Oryza sativa Os08g0296900 protein (Os08g0296900) [A0A0P0XF00]

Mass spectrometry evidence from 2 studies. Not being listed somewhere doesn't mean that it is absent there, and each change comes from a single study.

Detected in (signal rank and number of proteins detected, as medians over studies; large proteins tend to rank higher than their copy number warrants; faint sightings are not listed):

  seed [#1600 of 6000 (1 study)]
  leaf [#3700 of 7700 (2 studies, 2900 to 4500)]

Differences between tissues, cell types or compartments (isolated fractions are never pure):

  seed vs leaf [Oryza sativa]: 3.9× higher (n=3)